# ydbD, Manganese catalase in Bacillus subtilis [P80878]

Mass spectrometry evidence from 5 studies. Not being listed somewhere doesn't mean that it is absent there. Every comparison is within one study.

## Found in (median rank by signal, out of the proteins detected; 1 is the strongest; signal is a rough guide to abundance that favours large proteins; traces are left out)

  pellicle biofilm: no. 620 of 2500 (1 study)

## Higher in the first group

  Bacillus subtilis strain 168 (KM0) cells grown in mineral salt medium; 75 g/L surfactin (10 min) vs untreated: 6-fold (n=3)
  cytosolic proteins of Bacillus subtilis 168 trp+ grown in Belitsky minimal medium; 1 mM diamide for 1 h vs untreated control: quantified only in diamide (n=3)
  Bacillus subtilis PY79 wild-type cells; 3% ethanol (60 min) vs untreated: quantified only in WT ethanol (n=3)
  Bacillus subtilis PY79 cells with stop codons in rsbRA and rsbS and deletion of other stressosome components; 3% ethanol (60 min) vs untreated, in rsbRA/rsbS stop-codon strain: quantified only in Stop ethanol (n=3)
  Bacillus subtilis 168 cells grown in LB; transition phase vs late exponential phase, wild type: quantified only in WT transition (n=4)
  Bacillus subtilis 168 cells grown in LB; transition phase vs late exponential phase, ymcA deletion: 12-fold (n=4)
  Bacillus subtilis 168 cells grown in LB; transition phase vs late exponential phase, (p)ppGpp0 mutant: 33-fold (n=4)
  Bacillus subtilis 168 cells grown in LB; transition phase vs late exponential phase, (p)ppGpp0 ymcA double mutant: quantified only in ppGpp0 ΔymcA transition (n=4)

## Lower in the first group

  pellicle biofilm of Bacillus subtilis NCIB 3610; 20 h vs 8 h of biofilm growth: 10-fold (n=3)
  pellicle biofilm of Bacillus subtilis NCIB 3610; 32 h vs 8 h of biofilm growth: 8.7-fold (n=3)